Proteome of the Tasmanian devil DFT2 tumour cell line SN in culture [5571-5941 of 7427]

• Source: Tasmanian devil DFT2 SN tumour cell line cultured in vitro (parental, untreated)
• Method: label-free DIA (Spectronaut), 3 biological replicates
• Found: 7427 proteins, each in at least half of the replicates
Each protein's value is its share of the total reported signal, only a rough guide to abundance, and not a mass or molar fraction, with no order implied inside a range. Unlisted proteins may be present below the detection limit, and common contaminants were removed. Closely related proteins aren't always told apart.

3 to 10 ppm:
• 5-hydroxyisourate hydrolase (A0A7N4NIB1)
• Death domain-containing protein (A0A7N4NJN8)
• MICAL like 1 (A0A7N4NTW2)
• LYR motif-containing protein 9 (A0A7N4NUE2)
• Grh/CP2 DB domain-containing protein (A0A7N4NYW3)
• DENN domain containing 1A (A0A7N4NZY0)
• Golgin subfamily A member 7/ERF4 domain-containing protein (A0A7N4P068)
• LDL receptor related protein 8 (A0A7N4P8P5)
• TFIIS-type domain-containing protein (A0A7N4P8U5)
• PDZ domain-containing protein (A0A7N4PE29)
• Eukaryotic translation initiation factor 4E nuclear import factor 1 (A0A7N4PGZ4)
• Serine-threonine/tyrosine-protein kinase catalytic domain-containing protein (A0A7N4PQK2)
• Proline rich 12 (A0A7N4V887)
• ATP binding cassette subfamily C member 9 (ABCC9)
• Acyl-coenzyme A oxidase (ACOX2)
• ADAM metallopeptidase domain 12 (ADAM12)
• Adhesion G protein-coupled receptor A2 (ADGRA2)
• F5/8 type C domain-containing protein (AEBP1)
• Actin filament associated protein 1 like 1 (AFAP1L1)
• Protein argonaute-3 (AGO3)
• tubulin-glutamate carboxypeptidase (AGTPBP1)
• Adenylate kinase 4, mitochondrial (AK4)
• AMMECR1 domain-containing protein (AMMECR1)
• Angel homolog 2 (ANGEL2)
• Angiopoietin like 2 (ANGPTL2)
• Ankyrin repeat and zinc finger peptidyl tRNA hydrolase 1 (ANKZF1)
• AP-3 complex subunit mu-2 (AP3M2)
• AP complex subunit beta (AP4B1)
• Adaptor related protein complex 5 subunit zeta 1 (AP5Z1)
• AT-rich interactive domain-containing protein 5B (ARID5B)
• Ankyrin repeat and SOCS box containing 7 (ASB7)
• ASH1 like histone lysine methyltransferase (ASH1L)
• Argininosuccinate lyase (ASL)
• ATPase family AAA domain containing 1 (ATAD1)
• Autophagy related 16 like 2 (ATG16L2)
• Autophagy-related protein 9 (ATG9A)
• Phospholipid-transporting ATPase (ATP9B)
• Attractin (ATRN)
• BAG cochaperone 4 (BAG4)
• Protein BANP (BANP)
• Brain abundant membrane attached signal protein 1 (BASP1)
• Bardet-Biedl syndrome 1 (BBS1)
• BCAR3 adaptor protein, NSP family member (BCAR3)
• t-SNARE coiled-coil homology domain-containing protein (BET1)
• t-SNARE coiled-coil homology domain-containing protein (BET1L)
• Baculoviral IAP repeat-containing protein 5 (BIRC5)
• Biogenesis of lysosome-related organelles complex 1 subunit 1 (BLOC1S1)
• Biogenesis of lysosomal organelles complex 1 subunit 4 (BLOC1S4)
• Bridge-like lipid transfer protein family member 2 (BLTP2)
• UHRF1 binding protein 1 (BLTP3A)
• Metalloendopeptidase (BMP1)
• BMP2 inducible kinase (BMP2K)
• Lys-63-specific deubiquitinase (BRCC3)
• C2CD2 like (C2CD2L)
• Uncharacterized protein (C3H1orf174)
• CDK2 associated cullin domain 1 (CACUL1)
• Calcium homeostasis modulator family member 2 (CALHM2)
• Calmodulin-lysine N-methyltransferase (CAMKMT)
• CASK interacting protein 2 (CASKIN2)
• Myosin tail domain-containing protein (CCDC102A)
• Cyclin-T1 (CCNT1)
• Codanin 1 (CDAN1)
• Cadherin 4 (CDH4)
• Cyclin dependent kinase 2 associated protein 1 (CDK2AP1)
• CDK5 regulatory subunit associated protein 1 (CDK5RAP1)
• Cyclin dependent kinase inhibitor 1A (CDKN1A)
• Mif2/CENP-C cupin domain-containing protein (CENPC)
• Centromere protein M (CENPM)
• Centrosomal protein 55 (CEP55)
• Ceramide synthase 6 (CERS6)
• RING-type domain-containing protein (CGRRF1)
• Hexosyltransferase (CHPF2)
• CDGSH iron sulfur domain 3 (CISD3)
• Chloride intracellular channel protein (CLIC2)
• Nuclear envelope phosphatase-regulatory subunit 1 (CNEP1R1)
• poly(A)-specific ribonuclease (CNOT6)
• CB1 cannabinoid receptor-interacting protein 1 (CNRIP1)
• Fibrillar collagen NC1 domain-containing protein (COL5A3)
• Ciliogenesis and planar polarity effector 2 (CPLANE2)
• Cryptochrome circadian regulator 1 (CRY1)
• Beta/gamma crystallin 'Greek key' domain-containing protein (CRYBG3)
• Hexosyltransferase (CSGALNACT2)
• Catenin alpha like 1 (CTNNAL1)
• NADH-cytochrome b5 reductase (CYB5R1)
• DDB1 and CUL4 associated factor 15 (DCAF15)
• DDB1 and CUL4 associated factor 5 (DCAF5)
• DDB1 and CUL4 associated factor 6 (DCAF6)
• DET1- and DDB1-associated protein 1 (DDA1)
• ATP-dependent RNA helicase (DDX55)
• DENN domain-containing protein 11 (DENND11)
• DENN domain containing 2B (DENND2B)
• O-acyltransferase (DGAT1)
• DIS3 like exosome 3'-5' exoribonuclease (DIS3L)
• Dmx like 1 (DMXL1)
• DnaJ heat shock protein family (Hsp40) member B14 (DNAJB14)
• DnaJ homolog subfamily C member 25 (DNAJC25)
• Dynamin-binding protein (DNMBP)
• 2'-deoxynucleoside 5'-phosphate N-hydrolase 1 (DNPH1)
• Dolichyldiphosphatase (DOLPP1)
• UDP-N-acetylglucosamine--dolichyl-phosphate N-acetylglucosaminephosphotransferase (DPAGT1)
• Dpy-19 like C-mannosyltransferase 3 (DPY19L3)
• D-aminoacyl-tRNA deacylase (DTD1)
• Dual specificity phosphatase 19 (DUSP19)
• Dynein cytoplasmic 2 heavy chain 1 (DYNC2H1)
• Cytoplasmic dynein 2 light intermediate chain 1 (DYNC2LI1)
• Erythroid differentiation regulatory factor 1 (EDRF1)
• Eukaryotic elongation factor 2 kinase (EEF2K)
• EGF like, fibronectin type III and laminin G domains (EGFLAM)
• EH domain binding protein 1 like 1 (EHBP1L1)
• mannosyl-glycoprotein endo-beta-N-acetylglucosaminidase (ENGASE)
• SMB domain-containing protein (ENPP2)
• Ectonucleoside triphosphate diphosphohydrolase 6 (ENTPD6)
• receptor protein-tyrosine kinase (EPHB4)
• ERCC excision repair 5, endonuclease (ERCC5)
• Glutamate rich 1 (ERICH1)
• Family with sequence similarity 107 member B (FAM107B)
• Family with sequence similarity 219 member A (FAM219A)
• ILEI/PANDER domain-containing protein (FAM3C)
• Family with sequence similarity 89 member A (FAM89A)
• Filamin A interacting protein 1 like (FILIP1L)
• FRA10A associated CGG repeat 1 (FRA10AC1)
• FUN14 domain containing 1 (FUNDC1)
• Fucosyltransferase (FUT4)
• Plus3 domain-containing protein (G3VH36)
• GCF C-terminal domain-containing protein (G3VKY6)
• Uncharacterized protein (G3WA88)
• Protein phosphatase 1 regulatory subunit 12B (G3WKP0)
• Sulfhydryl oxidase (GFER)
• N-acetylglucosamine-1-phosphate transferase subunits alpha and beta (GNPTAB)
• VASt domain-containing protein (GRAMD1A)
• G protein-coupled receptor kinase (GRK3)
• G protein-coupled receptor kinase 6 (GRK6)
• General transcription factor IIH subunit 3 (GTF2H3)
• HDGF like 3 (HDGFL3)
• Haloacid dehalogenase like hydrolase domain containing 5 (HDHD5)
• HEAT repeat-containing protein 6 (HEATR6)
• HECT domain E3 ubiquitin protein ligase 3 (HECTD3)
• Histidine triad nucleotide binding protein 3 (HINT3)
• Homer scaffold protein 3 (HOMER3)
• Homeobox D8 (HOXD8)
• Heparanase (HPSE)
• Heparan-sulfate 6-O-sulfotransferase (HS6ST1)
• Hyaluronidase (HYAL2)
• Alpha-L-iduronidase (IDUA)
• Interleukin 6 cytokine family signal transducer (IL6ST)
• Inhibitor of growth protein (ING5)
• Chromatin-remodeling ATPase INO80 (INO80)
• Vps72/YL1 C-terminal domain-containing protein (INO80C)
• Kinase (IP6K1)
• Importin-7/11-like TPR repeats domain-containing protein (IPO11)
• Integrin subunit alpha 2 (ITGA2)
• Jumonji domain containing 1C (JMJD1C)
• histone acetyltransferase (KAT2A)
• Potassium calcium-activated channel subfamily N member 4 (KCNN4)
• Potassium channel tetramerization domain containing 13 (KCTD13)
• Kelch-like ECH-associated protein 1 (KEAP1)
• Kinesin motor domain-containing protein (KIF1C)
• Kruppel like factor 13 (KLF13)
• [histone H4]-lysine(20) N-methyltransferase (KMT5A)
• non-specific serine/threonine protein kinase (KSR1)
• Refilin A (LOC100913841)
• G-protein coupled receptors family 3 profile domain-containing protein (LOC100915598)
• Cyclin-dependent kinases regulatory subunit (LOC100915745)
• Unc-13 homolog B (LOC100918963)
• SAM domain-containing protein (LOC100924419)
• Cytochrome c oxidase copper chaperone COX11 (LOC100924752)
• Ig-like domain-containing protein (LOC100925861)
• DNA-directed RNA polymerases I and III subunit RPAC2 (LOC100926318)
• Uncharacterized protein (LOC100926751)
• selenide, water dikinase (LOC100927299)
• MCP methyltransferase CheR-type SAM-binding domain-containing protein (LOC100927648)
• BTB domain-containing protein (LOC100929391)
• Baculoviral IAP repeat containing 2 (LOC100933131)
• Peptidase M60 domain-containing protein (LOC116419411)
• Lysyl oxidase homolog (LOXL3)
• LDL receptor related protein 4 (LRP4)
• Leucine rich repeat and sterile alpha motif containing 1 (LRSAM1)
• LysM domain-containing protein (LYSMD1)
• alpha-1,2-Mannosidase (MAN1C1)
• non-specific serine/threonine protein kinase (MARK1)
• S-adenosylmethionine synthase (MAT1A)
• Membrane bound O-acyltransferase domain containing 2 (MBOAT2)
• Mbt domain containing 1 (MBTD1)
• MDS1 and EVI1 complex locus (MECOM)
• Mediator complex subunit Med12 domain-containing protein (MED12L)
• Mediator of RNA polymerase II transcription subunit 29 (MED29)
• Mitofusin 2 (MFN2)
• Major facilitator superfamily domain containing 6 (MFSD6)
• Mitochondrial genome maintenance exonuclease 1 (MGME1)
• RING-type E3 ubiquitin transferase (MIB1)
• Mitochondrial pyruvate carrier (MPC1)
• Chromo domain-containing protein (MPHOSPH8)
• Metallophosphoesterase 1 (MPPE1)
• Muscle RAS oncogene homolog (MRAS)
• rRNA methyltransferase 1, mitochondrial (MRM1)
• Mitochondrial ribosomal protein L57 (MRPL57)
• Mitochondrial ribosomal protein S18C (MRPS18C)
• Mitochondrial carrier 1 (MTCH1)
• Methionyl-tRNA formyltransferase, mitochondrial (MTFMT)
• Mitochondrial fission regulator (MTFR1)
• protein-tyrosine-phosphatase (MTMR4)
• Maturin (MTURN)
• RCR-type E3 ubiquitin transferase (MYCBP2)
• NEDD4 binding protein 1 (N4BP1)
• Olduvai domain-containing protein (NBPF7)
• Non-SMC condensin II complex subunit G2 (NCAPG2)
• Condensin-2 complex subunit H2 (NCAPH2)
• Nuclear receptor corepressor 1 (NCOR1)
• Protein NDNF (NDNF)
• NADH dehydrogenase [ubiquinone] 1 alpha subcomplex assembly factor 3 (NDUFAF3)
• NADH:ubiquinone oxidoreductase complex assembly factor 5 (NDUFAF5)
• Ig-like domain-containing protein (NECTIN2)
• Nuclear factor related to kappaB binding protein (NFRKB)
• Nuclear transcription factor, X-box binding 1 (NFX1)
• Nischarin (NISCH)
• DM10 domain-containing protein (NME7)
• GATOR complex protein NPRL3 (NPRL3)
• Nuclear receptor subfamily 2 group F member 2 (NR2F2)
• Neuronal cell adhesion molecule (NRCAM)
• Neutral sphingomyelinase activation associated factor (NSMAF)
• Non-structural maintenance of chromosomes element 1 homolog (NSMCE1)
• Nuclear speckle splicing regulatory protein 1 (NSRP1)
• Olfactomedin like 2A (OLFML2A)
• Olfactomedin like 2B (OLFML2B)
• Origin recognition complex subunit 6 (ORC6)
• Oxysterol-binding protein (OSBPL10)
• ubiquitinyl hydrolase 1 (OTUB2)
• Phosphoprotein membrane anchor with glycosphingolipid microdomains 1 (PAG1)
• Protein PALS1 (PALS1)
• PAN2-PAN3 deadenylation complex subunit PAN3 (PAN3)
• 4'-phosphopantetheine phosphatase (PANK4)
• PAX interacting protein 1 (PAXIP1)
• Protocadherin gamma subfamily A, 2 (PCDHGA2)
• Protein-L-isoaspartate (D-aspartate) O-methyltransferase domain containing 2 (PCMTD2)
• Phosphodiesterase (PDE4B)
• Peroxin-7 (PEX7)
• 6-phosphofructo-2-kinase domain-containing protein (PFKFB3)
• GPI inositol-deacylase (PGAP1)
• SCAN box domain-containing protein (PGBD1)
• Phosphatidylinositol glycan anchor biosynthesis class Q (PIGQ)
• Plakophilin 4 (PKP4)
• phospholipase A2 (PLA2G6)
• 1-phosphatidylinositol 4,5-bisphosphate phosphodiesterase (PLCB4)
• Phospholipid scramblase (PLSCR3)
• Phosphomannomutase (PMM1)
• Patatin like phospholipase domain containing 2 (PNPLA2)
• RNA polymerase II subunit D (POLR2D)
• Protein phosphatase 1 regulatory subunit 13B (PPP1R13B)
• Protein phosphatase (PPTC7)
• Protein kinase domain-containing protein (PRAG1)
• Protein kinase AMP-activated non-catalytic subunit beta 1 (PRKAB1)
• Protein arginine methyltransferase 6 (PRMT6)
• Proteasome subunit beta (PSMB8)
• protein-tyrosine-phosphatase (PTPRM)
• protein-tyrosine-phosphatase (PTPRS)
• PWWP domain containing 2A (PWWP2A)
• PX domain containing 1 (PXDC1)
• Apoptosis-associated speck-like protein containing a CARD (PYCARD)
• Pygopus family PHD finger 2 (PYGO2)
• Glutamyl-tRNA(Gln) amidotransferase subunit A, mitochondrial (QRSL1)
• Ras-related protein Rab-3 (RAB3A)
• Ras-related protein Rab-3 (RAB3D)
• RAD17 checkpoint clamp loader component (RAD17)
• RAD51 associated protein 1 (RAD51AP1)
• Retinoic acid induced 1 (RAI1)
• Rap-GAP domain-containing protein (RALGAPA1)
• Retinoic acid receptor alpha (RARA)
• Ras association domain family member 1 (RASSF1)
• RB transcriptional corepressor like 1 (RBL1)
• RRM domain-containing protein (RBMX2)
• RCC1 like (RCC1L)
• Rieske Fe-S domain containing (RFESD)
• Ribonuclease T2 (RNASET2)
• Ring finger protein 113A (RNF113A)
• RING-type domain-containing protein (RNF121)
• non-specific serine/threonine protein kinase (RPS6KC1)
• Ribonucleotide reductase regulatory TP53 inducible subunit M2B (RRM2B)
• RRN3 homolog, RNA polymerase I transcription factor (RRN3)
• Arginine and serine rich coiled-coil 1 (RSRC1)
• Ig-like domain-containing protein (SAHAI-01)
• Sterol regulatory element-binding protein cleavage-activating protein (SCAP)
• Replication stress response regulator SDE2 (SDE2)
• MIR domain-containing protein (SDF2L1)
• Selenoprotein S (SELENOS)
• SUMO specific peptidase 1 (SENP1)
• Shroom family member 4 (SHROOM4)
• Sialic acid acetylesterase (SIAE)
• Signal induced proliferation associated 1 like 1 (SIPA1L1)
• Solute carrier family 25 member 15 (SLC25A15)
• Solute carrier family 25 member 33 (SLC25A33)
• Solute carrier family 30 member 6 (SLC30A6)
• Solute carrier family 35 member E2B (SLC35E2B)
• Anion exchange protein (SLC4A7)
• Transporter (SLC6A8)
• Sodium/hydrogen exchanger (SLC9A6)
• Sarcolemma associated protein (SLMAP)
• Mothers against decapentaplegic homolog (SMAD4)
• SWI/SNF-related matrix-associated actin-dependent regulator of chromatin subfamily A containing DEAD/H box 1 (SMARCAD1)
• Telomerase-binding protein EST1A (SMG6)
• Nonsense-mediated mRNA decay factor (SMG7)
• Sorting nexin 11 (SNX11)
• SOS Ras/Rho guanine nucleotide exchange factor 2 (SOS2)
• Sp2 transcription factor (SP2)
• Spermatogenesis associated 5 like 1 (SPATA5L1)
• Protein SPT2 homolog (SPTY2D1)
• 3-oxo-5-alpha-steroid 4-dehydrogenase (SRD5A1)
• Sarcalumenin (SRL)
• Syntaxin binding protein 6 (STXBP6)
• Suppressor of fused homolog (SUFU)
• SPT7 like, STAGA complex subunit gamma (SUPT7L)
• Polycomb protein VEFS-Box domain-containing protein (SUZ12)
• Transcriptional adapter 3 (TADA3)
• LisH domain-containing protein (TAF5)
• Transmembrane anterior posterior transformation 1 (TAPT1)
• TBC1 domain family member 24 (TBC1D24)
• TBC1 domain family member 4 (TBC1D4)
• Tudor domain containing 9 (TDRD9)
• Transcriptional enhancer factor TEF-5 (TEAD3)
• Tectonin beta-propeller repeat containing 2 (TECPR2)
• Telomeric repeat-binding factor (TERF1)
• Testis expressed 14, intercellular bridge forming factor (TEX14)
• receptor protein serine/threonine kinase (TGFBR1)
• THAP domain containing 11 (THAP11)
• THO complex subunit 7 homolog (THOC7)
• Tight junction-associated protein 1 domain-containing protein (TJAP1)
• Transmembrane protein 129, E3 ubiquitin ligase (TMEM129)
• Transmembrane protein 201 (TMEM201)
• TNFAIP3 interacting protein 1 (TNIP1)
• Tensin 2 (TNS2)
• Torsin family 3 member A (TOR3A)
• Thiamine pyrophosphokinase (TPK1)
• Protein-tyrosine sulfotransferase (TPST2)
• Translocating chain-associated membrane protein (TRAM2)
• TRAPP II complex TRAPPC10 C-terminal domain-containing protein (TRAPPC10)
• tRNA aspartic acid methyltransferase 1 (TRDMT1)
• Tripartite motif containing 41 (TRIM41)
• Tripartite motif containing 47 (TRIM47)
• Tripartite motif containing 59 (TRIM59)
• Transient receptor potential cation channel subfamily V member 4 (TRPV4)
• Tetratricopeptide repeat protein 30 (TTC30B)
• TELO2 interacting protein 1 (TTI1)
• TELO2 interacting protein 2 (TTI2)
• TTK protein kinase (TTK)
• Alpha tocopherol transfer protein like (TTPAL)
• Tubulin gamma complex associated protein 6 (TUBGCP6)
• Tubby-like protein (TULP3)
• Uveal autoantigen with coiled-coil domains and ankyrin repeats (UACA)
• Ubiquitin conjugating enzyme E2 J1 (UBE2J1)
• UBX domain protein 2A (UBXN2A)
• UBX domain protein 6 (UBXN6)
• Uridine-cytidine kinase (UCK1)
• Ubiquitin carboxyl-terminal hydrolase (USP13)
• Ubiquitin carboxyl-terminal hydrolase 16 (USP16)
• Ubiquitin carboxyl-terminal hydrolase (USP3)
• Ubiquitin carboxyl-terminal hydrolase (USP30)
• ubiquitinyl hydrolase 1 (USP33)
• Vav guanine nucleotide exchange factor 2 (VAV2)
• Vitrin (VIT)
• V-set and immunoglobulin domain containing 10 (VSIG10)
• Wiskott-Aldrich syndrome protein family member (WASF1)
• WD repeat-containing protein 35 (WDR35)
• X-ray repair cross complementing 4 (XRCC4)
• Zinc finger and BTB domain containing 43 (ZBTB43)
• Palmitoyltransferase (ZDHHC3)
• Palmitoyltransferase (ZDHHC6)
• Zyg-11 related cell cycle regulator (ZER1)
• Zinc finger FYVE-type containing 1 (ZFYVE1)
• Zinc finger with KRAB and SCAN domains 1 (ZKSCAN1)
• Zinc finger protein 800 (ZNF800)
• C2H2-type domain-containing protein (ZNF804A)
• HIT-type domain-containing protein (ZNHIT3)